Danio rerio usp10, Ubiquitin carboxyl-terminal hydrolase [A0A0R4IVE2]

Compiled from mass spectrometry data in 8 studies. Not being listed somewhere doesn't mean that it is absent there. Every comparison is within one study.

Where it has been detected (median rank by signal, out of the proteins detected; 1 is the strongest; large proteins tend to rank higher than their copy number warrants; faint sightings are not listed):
- PAC2 cells — #1100 of 6400 (1 study)
- embryo — #1200 of 5700 (2 studies, 620 to 1700)
- atrium — #2100 of 5300 (1 study)
- ventricle — #2100 of 5000 (1 study)
- larval trunk — #2400 of 5700 (1 study)
- larva — #2600 of 6000 (1 study)
- liver — #2800 of 5200 (1 study)
- sperm — #3100 of 4700 (1 study)

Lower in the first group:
- day 28 (late stationary phase) vs day 4 (early exponential phase), in zebrafish PAC2 embryonic cell line cultured cells: 1.6x (n=3)